## PP_4563 – S1 motif domain-containing protein in Pseudomonas putida [Q88EA3]

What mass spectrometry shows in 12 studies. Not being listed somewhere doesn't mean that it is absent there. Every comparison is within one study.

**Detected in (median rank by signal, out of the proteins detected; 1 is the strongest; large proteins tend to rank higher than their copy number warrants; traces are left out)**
cultured cells  no. 1200 of 2100 (10 studies, middle half 1000 to 1400)

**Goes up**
Pseudomonas putida KT2440 strain HGL0496 cultured in M9 glucose medium | isoprenol vs no isoprenol | 1.7× (n=3)
Pseudomonas putida KT2440 strain HGL0638 cultured in M9 glucose medium | isoprenol vs no isoprenol | 1.8× (n=3)
cells of engineered Pseudomonas putida KT2440 strains | evolved strain LSM1 vs parental strain JE3692, both in glucose minimal medium | 3.6× (n=4)
genome-reduced Pseudomonas putida KT2440 SEM1.4 cells grown on acetate minimal medium | gacA E197K and fabB L77P double mutant vs parental strain, both grown in 100 mM acetate | 4.1× (n=4)

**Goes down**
Pseudomonas putida KT2440 wild-type strain cultures | acetate vs glucose as carbon source | 2.6× (n=3)
Pseudomonas putida KT2440 CRISPRi strains engineered for isoprenol production | CRISPRi PP_0814+PP_0815+PP_1506 vs control strain | 1.7× (n=3)